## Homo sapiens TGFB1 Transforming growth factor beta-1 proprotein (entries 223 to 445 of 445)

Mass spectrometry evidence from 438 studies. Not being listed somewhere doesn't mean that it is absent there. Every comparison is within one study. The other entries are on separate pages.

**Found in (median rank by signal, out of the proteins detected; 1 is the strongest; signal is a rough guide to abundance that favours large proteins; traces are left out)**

iPSC-derived cardiac cells [no. 4800 of 6800 (1 study)]
head and neck squamous cell carcinoma tumor [no. 5600 of 9200 (1 study)]
LS180 cells [no. 6100 of 11000 (1 study)]
HMC3 cells [no. 5300 of 8100 (2 studies, 5200 to 5400)]
RC-K8 cells [no. 5200 of 7800 (1 study)]
BE(2)-C cells [no. 5100 of 7400 (1 study)]
MCF-7 cells [no. 5400 of 8000 (3 studies, 4200 to 5900)]
iPSC-derived cardiomyocytes [no. 5600 of 8600 (2 studies, 4300 to 7000)]
SW480 cells [no. 5700 of 8500 (1 study)]
HT-29 cells [no. 6100 of 9400 (2 studies, 5400 to 6700)]
HEK293T cells [no. 6100 of 9600 (3 studies, 4000 to 6800)]
kidney tubular epithelial cells [no. 6100 of 9200 (1 study)]
T-REx-293 cells [no. 6100 of 8900 (1 study)]
colorectal tumor [no. 6600 of 10000 (1 study)]
SNU-C5 cells (Homo sapiens with Escherichia coli) [no. 6300 of 9100 (1 study)]

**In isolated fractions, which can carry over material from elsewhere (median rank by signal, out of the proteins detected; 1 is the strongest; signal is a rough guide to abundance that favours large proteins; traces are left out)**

platelets, secretome [no. 66 of 1900 (1 study)]
mesenchymal stromal cells, extracellular vesicles [no. 75 of 2200 (1 study)]
PANC-1 cells, culture medium [no. 88 of 1200 (1 study)]
UM-UC-3 cells, extracellular matrix [no. 66 of 650 (1 study)]
platelet releasate, secreted proteins [no. 35 of 170 (1 study)]
MIA PaCa-2 cells, culture medium [no. 110 of 1100 (1 study)]
blood plasma, extracellular vesicles [no. 160 of 2000 (4 studies, 110 to 220)]
leukocyte- and platelet-rich fibrin, culture medium [no. 110 of 900 (1 study)]
BJAB cells, cell surface [no. 120 of 940 (1 study)]
cardiac progenitor cells, extracellular vesicles [no. 160 of 1100 (1 study)]
platelets, extracellular vesicles [no. 97 of 340 (1 study)]
MCF-7 cells, extracellular vesicles [no. 250 of 2100 (1 study)]
fibroblasts, culture medium [no. 220 of 1300 (1 study)]
ASC52telo cells, extracellular vesicles [no. 370 of 3700 (1 study)]
A549 cells, culture medium [no. 330 of 2900 (2 studies, 310 to 350)]
dental pulp stem cells, culture medium [no. 320 of 2300 (1 study)]
RPE-1 cells, cell-derived extracellular matrix [no. 240 of 1200 (1 study)]
iPSC-derived cardiomyocytes, culture medium [no. 280 of 1500 (1 study)]
WI-26 fibroblasts, culture medium [no. 340 of 2000 (1 study)]
stem cells from human exfoliated deciduous teeth, culture medium [no. 360 of 2100 (1 study)]
SW480 cells, culture medium [no. 470 of 3700 (2 studies, 350 to 590)]
HEK293 cells, culture medium [no. 390 of 2500 (1 study)]
blood plasma, depleted of abundant proteins [no. 470 of 3500 (2 studies, 340 to 590)]
HCT116 cells, culture medium [no. 400 of 2400 (2 studies, 190 to 610)]
pancreatic stellate cells, cell surface [no. 360 of 1800 (1 study)]
brain microvascular endothelial cells, extracellular vesicles [no. 490 of 2900 (1 study)]
pancreatic stellate cells, culture medium [no. 300 of 1100 (1 study)]
MDA-MB-231 cells, culture medium [no. 480 of 2700 (3 studies, 130 to 650)]
lung cancer cell lines, culture medium [no. 650 of 4100 (1 study)]
K562 cells, mitochondria [no. 600 of 3100 (1 study)]
HUVEC, culture medium [no. 600 of 3100 (1 study)]
breast fibroblasts, extracellular vesicles [no. 470 of 1900 (1 study)]
bone marrow mesenchymal stromal cells, culture medium [no. 510 of 1900 (1 study)]
K562 cells, mitochondria soluble fraction [no. 540 of 2200 (1 study)]
Expi293F cells, extracellular vesicles [no. 620 of 2900 (1 study)]
cancer-associated fibroblasts, culture medium [no. 750 of 4100 (1 study)]
colorectal cancer cell lines, culture medium [no. 880 of 4100 (1 study)]
MEG-01 cells, secretome [no. 700 of 2300 (1 study)]
K562 cells, mitochondria insoluble fraction [no. 760 of 2700 (1 study)]
A549 cells, early endosomes (Homo sapiens with Influenza A virus) [no. 1300 of 7400 (1 study)]
colorectal cancer organoids, culture medium [no. 960 of 3700 (1 study)]
vascular smooth muscle cells, extracellular vesicles [no. 1000 of 3900 (1 study)]
pancreatic cancer cell lines, culture medium [no. 1100 of 4100 (1 study)]
A549 cells, late endosomes (Homo sapiens with Influenza A virus) [no. 1500 of 7200 (1 study)]
glioblastoma cells, mitochondria-associated membranes [no. 1800 of 7500 (1 study)]
fibroblasts, organelles (Homo sapiens with Murine respirovirus) [no. 1900 of 6700 (1 study)]
fibroblasts, organelles [no. 2000 of 6700 (1 study)]

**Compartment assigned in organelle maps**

endoplasmic reticulum (UniProt gives secreted and extracellular space) [MRC-5 cells, U2OS cells, HEK293 cells, THP-1 cells, CFBE41o- cells, A549 cells]

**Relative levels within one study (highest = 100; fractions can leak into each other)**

MDA-MB-157 cells 100, SUM149PT cells 42, HCC1143 cells 29, CAL-51 cells 22, down to T47D cells 9
MDA-MB-231 cells 100, HCC2157 cells 97, BT-549 cells 75, HCC1937 cells 56, down to MDA-MB-453 cells 22
Kupffer cells 100, hepatic stellate cells 27, liver sinusoidal endothelial cells 14
RKO cells 100, HT-29 cells 24, induced pluripotent stem cells 22
MV4-11 cells 100, SET-2 cells 52, MOLM-13 cells 50, U-937 cells 49, down to OCI-AML2 cells 7
TALL-104 cells 100, CCRF-SB cells 53, SEM cells 48, COG-LL-317 cells 44, down to COG-LL-402h cells 9
iPSC-derived endothelial cells 100, HUVEC 35
RPE1 cells 100, U2OS cells 90, HCT116 cells 29, HEK293T cells 23
HLF cells 100, SNU-387 cells 92, PH5CH hepatocytes 87, SNU-182 cells 75, down to HuH-1 cells 2
NCI-H2030 cells 100, K562 cells 98, BLM cells 61, LPS141 cells 55, down to SK-MEL-2 cells 16
HLF cells 100, PH5CH-LTm cells 93, SNU-387 cells 92, PH5CM-LTb1 cells 90, down to HuH-1 cells 2
MOLM-16 cells 100, NOMO-1 cells 21, K562 cells 14
fractions of HEK293T cells: REEP5-positive ER membrane vesicles 100, microsomes 43, whole 19
fractions of HEK293T cells: SEC61b-positive ER membrane vesicles 100, microsomes 21, whole 7

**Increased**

human 1BR3-hTERT immortalized fibroblasts | 6 Gy irradiation (48 h) vs untreated, in PBRM1 knockout cells | 1.6-fold (n=2)
human 22Rv1 prostate cancer cells vs human RWPE-1 benign prostate epithelial cells | 22Rv1 prostate cancer cells vs benign RWPE-1 cells, both in MEM | 6.1-fold (n=3)
human A1847 ovarian cancer cells | dBET6-resistant vs parental | 1.6-fold (n=4)
human A375 melanoma cells | riboflavin-deficient vs 1 µM riboflavin medium, 96 h | 1.7-fold (n=5)
human A549 lung adenocarcinoma cells | bleomycin (60 ug/mL, 72 h) vs DMSO control | 1.8-fold (n=5)
human ASC/TERT1 adipose-derived mesenchymal stem cells carrying an empty vector | osteogenic induction for 14 days vs growth medium (day 0), mock control cells | 2.3-fold (n=3)
blood plasma fractions of elderly patients after depletion of abundant proteins | activated platelet-rich plasma vs platelet-poor plasma | 1.8-fold (n=32)
cerebrospinal fluid from human patients | subarachnoid hemorrhage vs control | 1.9-fold (n=4)
choroid plexus organoids grown from a human stem cell line | 1% O2 for 24 h then 24 h normoxia vs healthy normoxia | 2.4-fold (n=9)
primary human coronary artery endothelial cells cultured for 7 days | 1% O2 vs 20% O2 for 7 days | 2.1-fold (n=5)
CT5-3hTERT cancer-associated fibroblast spheroids | luminespib vs DMSO | 1.6-fold (n=3)
cultured human cells | covalent PIN1 inhibitor CL41 vs DMSO | 1.5-fold (n=2)
cultured human cells | covalent PIN1 inhibitor CL71 vs DMSO | 1.4-fold (n=2)
normal human dermal fibroblasts cultured in vitro | conversion into adipocyte-like cells vs non-converted fibroblasts | 4.5-fold (n=6)
embryoid bodies differentiated from human hi12 iPSCs vs human hi12 induced pluripotent stem cells | embryoid bodies vs iPSCs | 2.3-fold (n=3)
embryoid bodies differentiated from human H9 embryonic stem cells vs human H9 embryonic stem cells | embryoid body differentiation vs undifferentiated stem cells | 1.5-fold (n=3)
human HCC827 lung adenocarcinoma cells | gefitinib-resistant HCC827/GR vs parental HCC827 | 1.7-fold (n=3)
human HCCLM3 hepatocellular carcinoma cells | TGFB1 (10 ng/mL, 48 h) vs untreated | 2.1-fold (n=3)
human HCT116 colorectal cancer cells | BRG1 knockout after 8 months vs early time point | 1.4-fold (n=2)
human HEK293 Flp-In T-REx cells with tetracycline-induced KRAS-APEX2 fusion | KRAS G12D vs wild-type KRAS expression | 4-fold (n=3)
human HEK293 Flp-In T-REx cells with tetracycline-induced KRAS-APEX2 fusion | KRAS G13D vs wild-type KRAS expression | 6.2-fold (n=3)
human HEK293 cells | ATP5F1B knockout vs wild type | 4.7-fold (n=3)
human HEK293 cells | SDHA knockout vs control | 3.9-fold (n=3)
human HEK293 wild-type cells | hypoxia (1% O2, 1 week) vs normoxia (21% O2) | 2.5-fold (n=3)
human Hep3B hepatoma cells with endogenous PNPLA3 (HiBiT-tagged) | PNPLA3-I148M vs wild-type PNPLA3 | 1.5-fold (n=8)
human HFF-1 foreskin fibroblasts | HCMV infection (48 h) vs mock, in wild-type cells | 1.9-fold (n=4)
human HL-60 acute myeloid leukemia cells | venetoclax-azacitidine resistant subline vs parental | 1.6-fold (n=4)
human HMC3 microglial cells | narciclasine (24 h) vs DMSO | 1.7-fold (n=3)
human HMC3 microglial cells | Torin2 (24 h) vs DMSO | 1.7-fold (n=3)
human Hs578T breast cancer cells | CD44 siRNA knockdown vs control | 1.4-fold (n=3)
human HT-1080 fibrosarcoma cells | miR-940 overexpression vs control pre-miR transfection | 1.7-fold (n=4)
human HT-1080 fibrosarcoma cells | elesclomol with CuCl2 vs vehicle (DMSO) | 1.8-fold (n=3)
human HT-1080 fibrosarcoma cells | RSL3 vs vehicle (DMSO) | 2-fold (n=3)
human Huh7 hepatoma cells | 10 mM FAC with copper vs untreated | 1.7-fold (n=4)
H9 human embryonic stem cells differentiating into induced neurons by NGN2 induction | day 4 vs day 0 of neuronal differentiation | 2.4-fold (n=2)
H9 human embryonic stem cells differentiating into induced neurons by NGN2 induction | day 6 vs day 0 of neuronal differentiation | 5.7-fold (n=2)
H9 human embryonic stem cells differentiating into induced neurons by NGN2 induction | day 8 vs day 0 of neuronal differentiation | 6-fold (n=2)
H9 human embryonic stem cells differentiating into induced neurons by NGN2 induction | day 10 vs day 0 of neuronal differentiation | 8.5-fold (n=2)
H9 human embryonic stem cells differentiating into induced neurons by NGN2 induction | day 12 vs day 0 of neuronal differentiation | 8.5-fold (n=2)
human H9 embryonic stem cell-derived induced neurons at day 20 of differentiation | ATG12 knockout vs wild type | 1.4-fold (n=4)
human H9 embryonic stem cell-derived induced neurons at day 20 of differentiation | penta ER-phagy receptor knockout vs wild type | 1.3-fold (n=4)
human iPSC-derived cells carrying doxycycline-inducible NGN2, cultured feeder-free | day 7 of neuronal induction vs undifferentiated iPSCs | 7.2-fold (n=3)
human iPSC-derived cells carrying doxycycline-inducible NGN2, cultured feeder-free | day 14 of neuronal induction vs undifferentiated iPSCs | 4.6-fold (n=3)
human iPSC-derived cardiomyocytes | day 60 vs day 5 of maturation, cTnC D65A mutant | 3.2-fold (n=3)
macrophages differentiated from human induced pluripotent stem cells | IFNγ plus LPS (48 h) vs untreated | 2.5-fold (n=3)
macrophages differentiated from human induced pluripotent stem cells | IFNγ plus LPS vs IL-4 (48 h) | 1.9-fold (n=3)
human NGN3-inducible iPSC-derived neurons (NGN3m line) differentiated in culture | day 5 vs day 0 of doxycycline-induced NGN3 differentiation | quantified only in Day 5 (n=3)
human NGN3-inducible iPSC-derived neurons (NGN3m line) differentiated in culture | day 5 vs day 3 of doxycycline-induced NGN3 differentiation | 1.9-fold (n=3)
human JeKo-1 mantle cell lymphoma cells with CRISPR activation | CTL019 CAR-T cells (3 days) vs no CAR-T cells, non-targeting control | 2.4-fold (n=3)
human Jurkat T cells | activation for 6 h vs unstimulated | 1.7-fold (n=3)
human K029A melanoma cells | chronic BRAF-inhibitor resistant vs parental, both DMSO-treated | 5.8-fold (n=3)
human K562 cells with SNORD98 gene inactivated | PMA vs untreated, in SNORD98-inactivated cells | 1.8-fold (n=4)
lysosomes isolated by Lyso-IP from human K562 CRISPRi cells (total lysosomal extract) | ATP6V1E1 knockdown vs non-targeting control | 3.5-fold (n=3)
conditioned medium of human LX-2 hepatic stellate cell line | TGF-β1 vs untreated | 2.4-fold (n=4)
human MCF-7 breast cancer cells FACS-sorted from 3D spheroids | co-culture with neural progenitor cells vs spheroids alone | 1.6-fold (n=4)
human MDA-MB-231 breast cancer cells | PLXNB2 siRNA knockdown vs control siRNA, both as clusters | 1.7-fold (n=3)
mitochondria isolated from COX4I1-knockout human MOLM-13 leukemia cells | wild-type COX4I1 cDNA vs empty vector | 1.5-fold (n=3)
monocyte-derived myeloid cells from healthy human blood donors | CAF-induced MDSC vs immature dendritic cells | 2-fold (n=3)
full-thickness skin biopsies from leg wounds of healthy older adults | 2 days after wounding vs 1 day after wounding | 1.5-fold (n=14)
full-thickness skin biopsies from leg wounds of healthy older adults | 7 days after wounding vs 1 day after wounding | 1.4-fold (n=14)
human SUM159 breast cancer cells | MZ1-resistant vs parental | 2.3-fold (n=4)
human THP-1 monocytic cells | 40 nM bis-HTE-dd-cGAMP for 18 h vs untreated | 2.3-fold (n=4)
PMA-differentiated human THP-1 macrophages vs human THP-1 cells | PMA-differentiated M0 macrophages vs undifferentiated THP-1 monocytes | 6.2-fold (n=3)
human U1 promonocytic cells latently infected with HIV-1 | prostratin vs untreated | 2.2-fold (n=3)
human UM-Chor1 chordoma cells expressing Cas9 | TBXT-inhibiting DARPin D4 vs control DARPin E3_5, both with non-targeting sgRNA | 2.1-fold (n=3)
human UM-Chor1 chordoma cells expressing Cas9 | TBXT-inhibiting DARPin D4 vs control DARPin E3_5, both with IGFBP3 knockout | 1.9-fold (n=3)
tissue-engineered human veins | reconditioning with whole blood vs decellularized | 5.6-fold (n=15)

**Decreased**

human A673 Ewing sarcoma cells | 3D culture vs 2D adherent culture, control shGFP cells | 1.5-fold (n=3)
adrenal gland tissue from children | adrenocortical tumour vs normal adrenal tissue | 1.9-fold (n=32)
culture medium of human articular cartilage explants | inflammatory cytokines (TNF-alpha, IL-6, sIL-6R) vs untreated | 6.5-fold (n=3, technical repeats)
large extracellular vesicles isolated from blood plasma of healthy adults | 7 days storage vs immediate processing, citrate tube | 6.6-fold (n=3)
concentrated conditioned medium of human bone marrow-derived multipotent stromal cells cultured in serum-free medium | CHIR99021 vs untreated | 1.6-fold (n=4)
concentrated conditioned medium of human bone marrow-derived multipotent stromal cells cultured in serum-free medium | CHIR99021 plus IFN-gamma vs untreated | 1.6-fold (n=4)
human CD4+ T cells infected in vitro with wild-type HIV-1 | tazemetostat vs DMSO, wild-type HIV-1 infection | 1.6-fold (n=6)
human CHLA-25 Ewing sarcoma cells with doxycycline-inducible EWSR1-ERG shRNA | doxycycline-induced EWSR1-ERG knockdown vs untreated | 1.6-fold (n=3)
cultured human cells (FamC set) | Torin vs DMSO | 1.5-fold (n=4)
conditioned medium of human H1299 leader subpopulation cells vs conditioned medium of human H1299 follower subpopulation cells | leader vs follower subpopulation | 5.9-fold (n=4)
human neural stem cells differentiated in culture for 14 days vs human neural stem cells in culture | 14 days of differentiation (PBS) vs undifferentiated | quantified only in undifferentiated (n=3)
FACS-sorted erythroid cells from in vitro differentiation of human CD34+ hematopoietic stem and progenitor cells | late basophilic stage vs proerythroblast/early basophilic stage | 1.9-fold (n=4)
human EW-3 Ewing sarcoma cells with doxycycline-inducible EWSR1-ERG shRNA | doxycycline-induced EWSR1-ERG knockdown vs untreated | 1.7-fold (n=3)
human EW-7 Ewing sarcoma cells with doxycycline-inducible EWSR1-FLI1 shRNA | doxycycline-induced EWSR1-FLI1 knockdown vs untreated | 2.7-fold (n=3)
human HCT116 cells with auxin-inducible degron-tagged UPF1 | auxin-induced UPF1 depletion (12 h) vs DMSO | 1.6-fold (n=3)
human HCT116 cells with auxin-inducible degron-tagged UPF1 | auxin-induced UPF1 depletion (15 h) vs DMSO | 1.8-fold (n=5)
human HCT116 cells with auxin-inducible degron-tagged UPF1 | auxin-induced UPF1 depletion (18 h) vs DMSO | 1.6-fold (n=5)
human HepG2 cells | JMJD5 knockout vs wild type | 1.7-fold (n=3)
human HFFF-TERT telomerase-immortalised foreskin fibroblasts | MVA infection (18 h) vs mock-infected | 1.8-fold (n=2)
human HFFF-TERT telomerase-immortalised foreskin fibroblasts | MVA infection with cytosine arabinoside (18 h) vs mock-infected | 1.6-fold (n=2)
NP-40-soluble fraction of human IMR90 lung fibroblasts | replicative senescent vs proliferative | 1.5-fold (n=4)
total lysate of human IMR90 lung fibroblasts | replicative senescent vs proliferative | 1.6-fold (n=4)
proliferative early-passage human IMR90 lung fibroblasts | DMAG-17 (3 days) vs untreated | 1.7-fold (n=3)
human IMR90 lung fibroblasts | replicative senescence vs proliferative cells | 1.9-fold (n=4)
human IMR90 lung fibroblasts | replicative senescence vs proliferative | 1.6-fold (n=4)
human IMR90 lung fibroblasts | replicative senescence vs proliferative, both treated with 8 uM Bortezomib for 4 h | 1.8-fold (n=4)
day-12 induced neurons derived from human H9 embryonic stem cells | ATG12 knockout vs wild type | 1.3-fold (n=3)
human induced pluripotent stem cells 201B7 vs human dermal fibroblasts HDF1388 in culture | iPSC 201B7 vs parental dermal fibroblasts | 2.1-fold (n=3)
human iPSC-derived microglia-like cells | 1000 nM PTN vs untreated | 1.6-fold (n=4)
human K029A melanoma cells | pitavastatin plus GGPP vs pitavastatin alone, in BRAF-inhibitor resistant cells | 1.3-fold (n=3)
fresh-frozen tumour tissue from patients with liver or bile duct cancers | hepatocellular carcinoma vs intrahepatic cholangiocarcinoma on normal liver | 3.4-fold (n=6)
human LNCaP prostate cancer cells vs human RWPE-1 benign prostate epithelial cells | LNCaP prostate cancer cells vs benign RWPE-1 cells, both in MEM | quantified only in RWPE-1 MEM (n=3)
human LX2 hepatic stellate cells | A-83-01 vs no inhibitor, both with TGFb | 1.8-fold (n=3)
human LX2 hepatic stellate cells | 25% cell-free amniotic fluid vs none, both with TGFb | 1.5-fold (n=3)
human MCF7 breast cancer cells | long-term estrogen-deprived (LTED) vs parental, both serum-starved and unstimulated | 2.1-fold (n=3)
human MCF7 breast cancer cells | tamoxifen-resistant (TAMR) vs parental, both serum-starved and unstimulated | 2.7-fold (n=3)
human MCF7 breast cancer cells | long-term estrogen-deprived (LTED) cells in their own estrogen-free medium vs parental cells in normal medium | 3.4-fold (n=3)
human MCF7 breast cancer cells | tamoxifen-resistant (TAMR) cells with 4-hydroxytamoxifen vs parental cells in normal medium | 4.8-fold (n=3)
human MCF7 breast cancer cells | long-term estrogen deprivation vs parental regular medium | 1.9-fold (n=3)
serum-free culture medium of human MDA-MB-231 breast cancer cells | palbociclib (7 days) vs DMSO | 2.1-fold (n=3)
human MDA-MB-231 triple-negative breast cancer cells | radioresistant vs parental (radiosensitive) | 3.2-fold (n=3)
human MHH-ES-1 Ewing sarcoma cells with doxycycline-inducible EWSR1-FLI1 shRNA | doxycycline-induced EWSR1-FLI1 knockdown vs untreated | 2.5-fold (n=3)
human epithelial ovarian cancer cells | re-adherent cells vs spheroids | 1.6-fold (n=3)
pancreatic cells differentiated in vitro from human embryonic stem cell line HUES8 | day 59 duct-like organoids vs day 13 pancreatic progenitors | 1.4-fold (n=3)
human PaTu-8902 pancreatic cancer cells | 500 nM brequinar (7 days) vs DMSO | 1.6-fold (n=3)
human PaTu-8902 pancreatic cancer cells | 5 uM brequinar (7 days) vs DMSO | 2.1-fold (n=3)
human ReNcell neural stem cells differentiated into neurons | day 3 vs day 0 of neuronal induction, 2D culture | 1.8-fold (n=2)
human ReNcell neural stem cells differentiated into neurons | day 8 vs day 0 of neuronal induction, 2D culture | 2.9-fold (n=2)
human ReNcell neural stem cells differentiated into neurons | day 18 vs day 0 of neuronal induction, 2D culture | 2.6-fold (n=2)
human ReNcell neural stem cells differentiated into neurons | day 18 vs day 0 of neuronal induction, 3D culture | 1.7-fold (n=2)
human RH-1 Ewing sarcoma cells with doxycycline-inducible EWSR1-FLI1 shRNA | doxycycline-induced EWSR1-FLI1 knockdown vs untreated | 2.7-fold (n=3)
human RPE1 cells arrested in G1 with palbociclib | enlarged cells vs contact-inhibited cells, both in palbociclib for 6 days | 1.3-fold (n=3)
human SH-SY5Y neuroblastoma cells | differentiation for 10 days vs undifferentiated, wild type | 2.8-fold (n=3)
human TC-32 Ewing sarcoma cells with doxycycline-inducible EWSR1-FLI1 shRNA | doxycycline-induced EWSR1-FLI1 knockdown vs untreated | 2.4-fold (n=3)
PMA-differentiated human THP-1 macrophages | MVA infection (12 h) vs mock-infected (12 h) | 1.4-fold (n=2)
PMA-differentiated human THP-1 macrophages | MVA infection with cytosine arabinoside (12 h) vs mock-infected (12 h) | 1.4-fold (n=2)
human THP-1 macrophages | OPE mixture 1:20,000 vs vehicle | 1.8-fold (n=3)
chromatin fraction of human U2OS ARH3 knockout cells | olaparib vs DMSO, both ARH3 knockout with 90 min H2O2 | 1.5-fold (n=4)

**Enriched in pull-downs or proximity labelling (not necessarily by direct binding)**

anti-HA pull-downs from human A549 cells constitutively expressing HA-tagged proteins | HA-calnexin pull-down vs HA tag alone, mock-infected | quantified only in CNX mock (n=4)
culture medium of human 293T cells | biotinylated glycoproteins vs non-biotinylated background, parental cells | 11-fold (n=4)
culture medium of human 293T cells | biotinylated glycoproteins vs non-biotinylated background, TECPR2 mutant cells | 14-fold (n=4)
anti-myc pull-downs from human HEK293T cells | EMC1-myc (Bpa variants) pull-down vs empty vector control | 2.9-fold (n=4)
XO44 probe pull-downs from human MV4-11 cells | 1 µM XO44 probe vs no probe (DMSO only) | 4.4-fold (n=2)
streptavidin pull-downs from human RCC4 clear cell renal carcinoma cells expressing TurboID fusions | HILPDA-TurboID pull-down vs NES-TurboID pull-down | quantified only in HILPDA bait (n=2)

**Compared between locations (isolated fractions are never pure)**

Homo sapiens | blood outgrowth endothelial cells vs umbilical vein endothelial cells, both untreated | 1.5-fold higher (n=3)
Homo sapiens cardiac progenitor cells extracellular vesicles | P1 subpopulation vs unfractionated bulk sEVs | 2.5-fold lower (n=4)
small extracellular vesicles from human cardiac progenitor cell cultures, SEC-separated | P1 vs P2 subpopulation | 2-fold lower (n=4)
small extracellular vesicles from human cardiac progenitor cell cultures, SEC-separated | P3 vs P2 subpopulation | 1.8-fold higher (n=4)
Homo sapiens CD4+ T cells | membrane/organelle fraction vs cytosol, resting cells | 4.3-fold higher (n=3)
Homo sapiens | fibroblasts vs iPSCs | 3-fold higher (n=3)
Homo sapiens | HCT116 vs HCT15 cells, both with BSA vehicle | 2.6-fold lower (n=6)
human HEK293T cells expressing cleavable epitope-tagged REEP5 | microsomes vs cell lysate | 2.2-fold higher (n=3)
Homo sapiens | hepatic stellate cells vs hepatocytes | quantified only in Stellate cells (n=3)
Homo sapiens | HepG2 cells vs PH5CH hepatocytes | 5.1-fold lower (n=3)
Homo sapiens | KURAMOCHI vs CAOV3 cells | quantified only in CAOV3 (n=6)
serum-free conditioned medium of human MRC5 lung fibroblasts | extracellular vesicle fraction vs soluble factor fraction | 3.1-fold lower (n=5)
Homo sapiens | RKO cells vs iPSCs | 4.5-fold higher (n=3)
Homo sapiens | skull vs pelvis | 1.6-fold higher (n=15)
Homo sapiens | skull vs vertebra | 1.8-fold higher (n=15)